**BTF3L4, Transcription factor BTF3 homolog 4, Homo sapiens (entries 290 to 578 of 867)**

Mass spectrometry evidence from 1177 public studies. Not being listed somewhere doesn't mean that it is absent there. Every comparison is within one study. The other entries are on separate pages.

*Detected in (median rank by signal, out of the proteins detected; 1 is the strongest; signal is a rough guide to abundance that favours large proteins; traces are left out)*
- HGEK-16 gingival keratinocytes (Homo sapiens with Aggregatibacter actinomycetemcomitans): #1100 of 3300 (1 study)
- SW1990 cells: #1600 of 7000 (1 study)
- SUP-T1 cells: #1000 of 2700 (2 studies, 570 to 1400)
- skin organoid epidermis: #1600 of 7100 (1 study)
- HL-60 cells: #1400 of 5400 (5 studies, 890 to 2200)
- jejunal enteroids: #1600 of 6700 (1 study)
- HFF-1 cells: #1400 of 5400 (3 studies, 1000 to 2300)
- lung microvascular endothelial cells: #1300 of 4600 (1 study)
- trophoblast stem cells: #1400 of 5200 (2 studies, 1400 to 1500)
- RD cells (Homo sapiens with Enterovirus A71): #1000 of 2600 (1 study)
- cultured breast cell line: #1600 of 6900 (1 study)
- P12-ICHIKAWA cells: #1100 of 3300 (1 study)
- RD cells: #1700 of 7700 (2 studies, 1100 to 2400)
- MDA-MB-468 cells: #1500 of 5600 (5 studies, 550 to 2000)
- GAMG cells: #1700 of 7000 (2 studies, 1300 to 2000)
- A2780 cells: #1600 of 6100 (4 studies, 940 to 2800)
- skeletal muscle organoids: #610 of 920 (1 study)
- lung tumor: #1400 of 4700 (5 studies, 970 to 2000)
- KYSE-270 cells: #1800 of 8300 (1 study)
- H1944 cells: #1000 of 2700 (1 study)
- high-grade glioma: #1400 of 4600 (1 study)
- VCaP cells: #1600 of 6300 (2 studies)
- blood: #1200 of 3400 (1 study)
- MM.1S cells: #1500 of 5600 (8 studies, middle half 1000 to 2700)
- adrenal gland: #1600 of 6300 (3 studies, 810 to 2300)
- gastric cancer cell lines: #1700 of 7500 (1 study)
- hTERT RPE-1 cells: #1700 of 7100 (3 studies, 1400 to 2000)
- Calu-3 cells (Homo sapiens with Severe acute respiratory syndrome coronavirus 2): #1700 of 7400 (4 studies, 720 to 2500)
- iPSC-derived cortical neurons: #1500 of 5500 (2 studies)
- naive pluripotent stem cells: #1300 of 4300 (1 study)
- Ramos cells: #1500 of 5500 (4 studies, 1400 to 1800)
- pancreatic stellate cells: #1000 of 2600 (2 studies, 570 to 1500)
- HSB-2 cells: #1200 of 3300 (1 study)
- MEG-01 cells: #1800 of 7300 (2 studies, 1200 to 2300)
- HFE cells: #840 of 1700 (1 study)
- N/TERT keratinocytes: #1400 of 4700 (1 study)
- iPSC-derived podocytes: #1200 of 3400 (1 study)
- induced hepatocytes: #1600 of 5900 (1 study)
- PC-3 cells: #1700 of 6400 (9 studies, middle half 1200 to 1800)
- acute myeloid leukemia cells: #1400 of 4300 (1 study)
- colorectal cancer organoids: #1600 of 6300 (2 studies, 1300 to 2000)
- adipose-derived stem cells: #1200 of 3100 (1 study)
- monocyte-derived macrophages: #1500 of 5000 (8 studies, middle half 1200 to 1600)
- MUTZ-3 cells: #1300 of 4200 (1 study)
- PL-21 cells: #1600 of 5700 (1 study)
- anterior lens capsule: #1500 of 5500 (1 study)
- AC16 cells (Homo sapiens with Severe acute respiratory syndrome coronavirus 2): #1400 of 4400 (1 study)
- regulatory T cells: #1200 of 3100 (1 study)
- ECRF24 cells: #1200 of 3300 (1 study)
- BE(2)-C cells: #1500 of 5400 (2 studies, 1400 to 1700)
- A549-ACE2 cells (Homo sapiens with Severe acute respiratory syndrome coronavirus 2): #1600 of 5700 (3 studies, 1400 to 2000)
- CD8+ T cells: #1000 of 2400 (2 studies)
- DLD-1 cells: #1400 of 4200 (8 studies, middle half 1100 to 1600)
- iPSC-derived macrophages: #1400 of 4500 (4 studies, 970 to 4000)
- differentiated neurons: #1200 of 3200 (1 study)
- OE33 cells: #1400 of 4600 (2 studies, 830 to 2000)
- iPSC-derived neuronal cells: #1800 of 7600 (1 study)
- HMC3 cells: #1900 of 8100 (2 studies, 1000 to 2800)
- trophectoderm stem cells: #1200 of 3000 (1 study)
- KARPAS-45 cells: #1200 of 3400 (1 study)
- dermal lymphatic endothelial cells: #1400 of 4600 (1 study)
- dental pulp stem cells: #1400 of 4400 (1 study)
- H460 cells: #1500 of 4800 (2 studies, 1200 to 1800)
- HT-1080 cells: #1500 of 5000 (5 studies, 930 to 2100)
- HCT116 cells: #1600 of 5400 (32 studies, middle half 940 to 2400)
- HFF-1 cells (Homo sapiens with Human betaherpesvirus 5): #1500 of 5100 (1 study)
- HepaRG cells: #1000 of 2200 (2 studies, 810 to 1200)
- SNU-475 cells: #690 of 1000 (1 study)
- Caco-2 cells: #1400 of 4500 (5 studies, 670 to 2400)
- AML blasts: #1600 of 5800 (2 studies, 1400 to 1800)
- keratinocytes: #1400 of 4100 (6 studies, 1200 to 2100)
- OCI-Ly1 cells: #1900 of 7900 (1 study)
- circulating osteoprogenitor cells: #1100 of 2900 (1 study)
- iPSC-derived neural stem cells (Homo sapiens with Zika virus): #830 of 1500 (1 study)
- left ventricle: #1500 of 4700 (4 studies, 1100 to 2500)
- SK-N-SH cells (Homo sapiens with Severe acute respiratory syndrome coronavirus 2): #1500 of 4600 (1 study)
- skin fibroblasts: #1400 of 4100 (8 studies, middle half 1100 to 1800)
- retinal pigment epithelium: #1800 of 7100 (1 study)
- LS1034 cells: #1900 of 7900 (1 study)
- WPMY-1 cells: #1200 of 3100 (1 study)
- NCI-H1975 cells: #1600 of 5500 (2 studies, 1300 to 1900)
- glioblastoma cells: #1800 of 6800 (4 studies, 750 to 2700)
- A549-ACE2 cells: #1600 of 5700 (3 studies, 1400 to 2300)
- cortical neurons: #1000 of 2200 (1 study)
- SD-1 cells: #1700 of 5700 (1 study)
- HPB-ALL cells: #1200 of 3200 (1 study)
- iPS cells: #1300 of 3400 (5 studies, 800 to 1900)
- Expi293F cells: #1300 of 3400 (1 study)
- colon goblet cells: #1800 of 6800 (1 study)
- peripheral blood AML blasts: #1600 of 5500 (1 study)
- A549-ACE2 cells (Homo sapiens with Severe acute respiratory syndrome-related coronavirus): #1700 of 5700 (1 study)
- A673 cells: #1700 of 5900 (2 studies, 800 to 2600)
- bone marrow mesenchymal progenitor cells: #1300 of 3500 (1 study)
- tumor-associated macrophages: #1500 of 4700 (2 studies, 1400 to 1600)
- 451Lu cells: #1400 of 4000 (1 study)
- mature monocyte-derived dendritic cells: #1400 of 3800 (1 study)
- SCaBER cells: #1600 of 5400 (1 study)
- coronary artery smooth muscle cells: #1300 of 3600 (2 studies, 1200 to 1400)
- iPSC-derived astrocytes: #1800 of 6900 (3 studies, 1300 to 2200)
- soleus muscle: #1500 of 4700 (2 studies, 1200 to 1800)
- HEL cells: #1600 of 5500 (1 study)
- HFE145 cells: #1100 of 2400 (1 study)
- luminal progenitor cells: #1700 of 5800 (1 study)
- coronary artery endothelial cells: #1500 of 4700 (3 studies, 1200 to 1700)
- H1975 cells: #1200 of 3000 (1 study)
- peripheral blood leukemia cells: #1700 of 5600 (3 studies, 1500 to 1800)
- HFFF-TERT fibroblasts: #1800 of 6900 (2 studies, 1500 to 2200)
- pancreatic cancer cells: #1800 of 6300 (3 studies, 880 to 2800)
- CD4+CCR6+ T cells: #1600 of 5000 (1 study)
- HT-29 cells: #2000 of 7500 (5 studies, 1400 to 3900)
- lymphoblastoid cells: #1400 of 3600 (2 studies, 730 to 2000)
- SW620 cells: #1800 of 6700 (4 studies, 720 to 2400)
- fibroblasts: #1700 of 5700 (6 studies, 1500 to 3600)
- CCRF-CEM cells: #1400 of 3600 (1 study)
- A549 cells (Homo sapiens with Severe acute respiratory syndrome coronavirus 2): #1400 of 4100 (4 studies, 1200 to 2800)
- LGG275 astrocytoma cells: #1700 of 5300 (1 study)
- NCI-H1568 cells: #1900 of 7200 (1 study)
- TEX cells: #1900 of 6800 (1 study)
- A-498 cells: #1700 of 5300 (2 studies, 1500 to 1800)
- exocrine pancreas parenchyma: #1700 of 5900 (1 study)
- HFFF-TERT fibroblasts (Homo sapiens with Vaccinia virus): #1900 of 6900 (2 studies, 1600 to 2200)
- C3A cells: #1400 of 3400 (1 study)
- iPSC-derived neural stem cells (Homo sapiens with Dengue virus): #890 of 1500 (1 study)
- neuroepithelial stem cells: #1300 of 3200 (1 study)
- Huh7 cells (Homo sapiens with Dengue virus): #990 of 1800 (1 study)
- MRC-5 cells: #1600 of 4700 (2 studies, 990 to 2200)
- umbilical cord blood: #1100 of 2200 (1 study)
- HFFF-TERT fibroblasts (Homo sapiens with Human betaherpesvirus 5): #1900 of 7000 (2 studies, 1700 to 2200)
- WM-266-4 cells: #1200 of 2500 (1 study)
- TT cells: #2100 of 8100 (1 study)
- iPSC-derived neural stem cells: #900 of 1500 (1 study)
- myoblasts: #1200 of 2700 (2 studies, 1000 to 1400)
- urothelial cells: #2000 of 7500 (1 study)
- PL45 cells: #1200 of 2500 (1 study)
- LOUCY cells: #1400 of 3600 (1 study)
- HPAF-II cells: #1400 of 3800 (2 studies, 1300 to 1600)
- SK-HEP-1 cells: #1400 of 3600 (1 study)
- 3D bone model: #1400 of 3300 (1 study)
- skeletal muscle: #1200 of 2700 (11 studies, middle half 820 to 1900)
- thyroid gland: #1500 of 4100 (2 studies, 1000 to 2000)
- sputum: #1000 of 1800 (1 study)
- low-grade serous ovarian carcinoma cell lines: #1800 of 5500 (1 study)
- breast tumor: #1300 of 3200 (3 studies, 430 to 2700)
- type 2 skeletal muscle fibers: #1000 of 1900 (1 study)
- SNU-387 cells: #1900 of 6300 (2 studies, 1300 to 2500)
- Huh7 cells (Homo sapiens with Poliovirus): #1000 of 1800 (1 study)
- urothelial cells (Homo sapiens with BK polyomavirus): #2100 of 7500 (1 study)
- A549 cells: #1900 of 6300 (22 studies, middle half 1600 to 2400)
- oral squamous cell carcinoma: #1600 of 4600 (1 study)
- epidermis of skin equivalent: #1400 of 3700 (1 study)
- type 1 skeletal muscle fibers: #1000 of 1900 (1 study)
- RERF-LC-KJ cells: #1400 of 3300 (1 study)
- heart left ventricle: #2000 of 6800 (2 studies)
- SQ20B cells: #1400 of 3200 (1 study)
- pancreatic ductal adenocarcinoma cells: #910 of 1400 (1 study)
- enteroids: #1900 of 6300 (1 study)
- A549-hACE2 cells: #2000 of 6700 (1 study)
- mature monocyte-derived dendritic cells (Homo sapiens with human herpesvirus 2): #1500 of 3800 (1 study)
- SW48 cells: #1400 of 3400 (1 study)
- AML cells: #1800 of 5800 (4 studies, 680 to 2600)
- bone marrow plasma cells: #1600 of 4400 (2 studies, 480 to 2700)
- skin: #1400 of 3400 (9 studies, middle half 1200 to 1600)
- pericytes: #2000 of 6500 (1 study)
- skeletal muscle fibers: #1200 of 2400 (4 studies, 1000 to 1300)
- Huh-7 Lunet cells: #1300 of 2700 (1 study)
- cerebral cortex: #1800 of 5600 (3 studies, 1800 to 2300)
- U2OS cells: #1800 of 5400 (17 studies, middle half 1000 to 2700)
- HPAC cells: #1200 of 2400 (3 studies, 950 to 1300)
- pancreatic tumor: #2200 of 8200 (2 studies, 1500 to 3000)
- neural stem cell spheroids: #1300 of 2600 (1 study)
- HepAD38 cells: #1600 of 4400 (1 study)
- T cells: #1500 of 3900 (6 studies, 860 to 1800)
- Caki-1 cells: #1300 of 2800 (2 studies)
- NUGC cells: #1200 of 2200 (1 study)
- Burkitt lymphoma tumor: #1700 of 4900 (1 study)
- MDA-MB-231 cells: #1700 of 4700 (33 studies, middle half 1000 to 2100)
- iPSC-derived microglia: #1700 of 4800 (4 studies, 700 to 2700)
- CD34+ bone marrow cells: #1600 of 4100 (1 study)
- kidney tubular epithelial cells: #2400 of 9200 (1 study)
- SCC61 cells: #1400 of 3300 (1 study)
- H226 cells: #1400 of 3100 (1 study)
- visceral adipose tissue: #1100 of 2000 (2 studies, 1100 to 1200)
- iPSC-derived neural cells: #2300 of 8300 (1 study)
- A549-hACE2 cells (Homo sapiens with Severe acute respiratory syndrome coronavirus 2): #2100 of 6700 (1 study)
- Capan-2 cells: #1500 of 3700 (2 studies, 1400 to 1600)
- meibomian gland carcinoma cells: #1600 of 3800 (1 study)
- MCF10A cells: #1900 of 5600 (9 studies, middle half 1200 to 2200)
- testis: #1900 of 5700 (1 study)
- diffuse intrinsic pontine glioma cells: #1300 of 2600 (1 study)
- lung: #1800 of 4700 (7 studies, 1000 to 2100)
- heart: #1400 of 2800 (3 studies, 800 to 2500)
- colorectal adenoma: #2000 of 6300 (2 studies, 1800 to 2300)
- lung airway cells: #1000 of 1500 (1 study)
- vertebra: #2000 of 5700 (1 study)
- myoblasts (Homo sapiens with Zika virus): #1500 of 3300 (1 study)
- H4 neuroglioma cells: #1500 of 3500 (1 study)
- NCI-H292 cells: #2000 of 6000 (1 study)
- blood neutrophils: #1600 of 4000 (7 studies, 1000 to 2400)
- PEER cells: #1500 of 3400 (1 study)
- Calu-3 cells: #2300 of 7400 (2 studies, 1100 to 3400)
- ACHN cells: #1500 of 3400 (1 study)
- PNT1A cells: #1900 of 5300 (1 study)
- LM3 cells: #1900 of 5300 (1 study)
- MKN cells: #1200 of 2200 (1 study)
- DKFZ-BT40 cells: #2000 of 5600 (1 study)
- gingival fibroblasts (Homo sapiens with Human alphaherpesvirus 1): #1900 of 5200 (1 study)
- HCA2 fibroblasts: #1200 of 2000 (1 study)
- MOLT-16 cells: #1600 of 3400 (1 study)
- U251 cells: #2000 of 5400 (3 studies, 1100 to 2200)
- neutrophils: #1500 of 3200 (3 studies, 880 to 2300)
- renal proximal tubular epithelial cells: #2300 of 7500 (1 study)
- tear fluid: #1500 of 3100 (4 studies, 740 to 1800)
- cardiac organoids: #1900 of 5200 (2 studies, 810 to 3100)
- T24 cells: #2400 of 7700 (2 studies, 1300 to 3400)
- esophageal epithelium: #1300 of 2500 (1 study)
- brain: #1900 of 5100 (3 studies, 1700 to 3000)
- CFPAC-1 cells: #1300 of 2200 (2 studies)
- adrenal medulla: #1300 of 2400 (1 study)
- GP2d cells: #2100 of 6200 (1 study)
- Caki-2 cells: #1500 of 3300 (1 study)
- SUIT-2.028 cells: #1100 of 1700 (1 study)
- MIA PaCa-2 cells: #2100 of 6100 (9 studies, middle half 1200 to 2500)
- fibroblastic foci: #1400 of 2700 (1 study)
- cartilage chondrocytes: #1500 of 3100 (1 study)
- A549 cells (Homo sapiens with Influenza A virus): #2300 of 7100 (4 studies, 1500 to 2700)
- dorsolateral prefrontal cortex: #1500 of 2800 (1 study)
- thoracic aorta: #2300 of 6800 (1 study)
- BT-20 cells: #2100 of 6000 (2 studies, 890 to 3400)
- MelJuso cells: #1600 of 3400 (1 study)
- sperm: #1600 of 3600 (2 studies, 1600 to 1700)
- KURAMOCHI cells: #2000 of 5100 (1 study)
- stem cell-derived cerebral organoids: #2100 of 5600 (1 study)
- MRC-5 cells (Homo sapiens with Simian adenovirus Y25 with Severe acute respiratory syndrome coronavirus 2): #2100 of 5900 (1 study)
- cancer-associated fibroblasts: #2300 of 6700 (2 studies, 1200 to 3300)
- tumor pericytes: #2100 of 5600 (1 study)
- HPDE cells: #1400 of 2500 (1 study)
- renal proximal tubular epithelial cells (Homo sapiens with BK polyomavirus): #2400 of 7500 (1 study)
- RPMI-8226 cells: #2200 of 6200 (2 studies, 1600 to 2800)
- A549 cells (Homo sapiens with Influenza B virus): #2000 of 5300 (1 study)
- RPTEC/TERT1 cells: #1600 of 3300 (2 studies, 1500 to 1700)
- LN-18 cells: #1300 of 2300 (1 study)
- pleura: #2100 of 5500 (1 study)
- kidney: #1700 of 3700 (4 studies, 1200 to 2800)
- intestine: #1300 of 2200 (1 study)
- C1R cells: #1300 of 2200 (1 study)
- NCI-H838 cells: #1600 of 3100 (1 study)
- MCF7 and T47D cells: #2400 of 7400 (1 study)
- LNCaP-abl cells: #1200 of 1900 (1 study)
- tumor: #2200 of 6200 (1 study)
- bone marrow leukemic blasts: #1300 of 2200 (1 study)
- EGI-1 cells: #2200 of 5800 (1 study)
- liver metastasis: #2400 of 7000 (1 study)
- spleen: #1600 of 3200 (1 study)
- epithelial cells: #1500 of 2900 (1 study)
- OV81.2 cells: #2400 of 7200 (1 study)
- CD34+ hematopoietic stem/progenitor cells: #2400 of 7000 (1 study)
- podocytes: #1500 of 2700 (2 studies, 1400 to 1600)
- HFFF2 cells (Homo sapiens with Human betaherpesvirus 5): #2400 of 6800 (1 study)
- valve interstitial cells: #2500 of 7600 (1 study)
- 293T cells: #2100 of 5400 (2 studies, 960 to 3300)
- skin-derived mast cells: #1900 of 4100 (1 study)
- LS174T cells: #2000 of 4700 (2 studies, 1700 to 2300)
- OVCAR-3 cells: #2700 of 8700 (2 studies, 1000 to 4400)
- prostate cancer organoids: #2400 of 7100 (1 study)
- CD4+ T cells: #2600 of 7700 (3 studies, 1100 to 4000)
- HBEC3-KT cells: #2000 of 4600 (1 study)
- RC-K8 cells: #2600 of 7800 (1 study)
- intestinal epithelial cell monolayers: #2200 of 5500 (1 study)
- frontal lobe: #1600 of 3000 (1 study)
- KBM-7 cells: #2600 of 7500 (1 study)
- MKN45 cells: #1500 of 2400 (1 study)
- bile duct: #2000 of 4600 (1 study)
- glioblastoma tumor: #1700 of 3100 (1 study)
- Hs 766T cells: #1400 of 2400 (2 studies, 1300 to 1600)
- cervical squamous cell carcinoma cells: #2400 of 6300 (1 study)
- NALM-6 cells: #2700 of 8100 (1 study)
- ABC-1 cells: #1700 of 3300 (1 study)
- BJ-5ta cells: #2400 of 6400 (1 study)
- mesenchymal stem cells: #2200 of 5400 (2 studies)
- bronchoalveolar lavage fluid: #2000 of 4600 (1 study)
- colorectal tumor: #2100 of 5100 (4 studies, 1900 to 2400)
- frontal cortex: #2100 of 5100 (2 studies, 2000 to 2300)
- interventricular septum: #2200 of 5400 (1 study)
- ReN-derived astrocytes: #1400 of 2300 (1 study)
- foreskin fibroblasts: #1600 of 3000 (3 studies, 960 to 4900)
- Tig120 fibroblasts: #1800 of 3500 (1 study)
- cancer cell lines: #2500 of 6900 (2 studies, 1600 to 3400)
- SeAx cells: #1800 of 3500 (1 study)
- honeycomb cyst airway: #1800 of 3500 (1 study)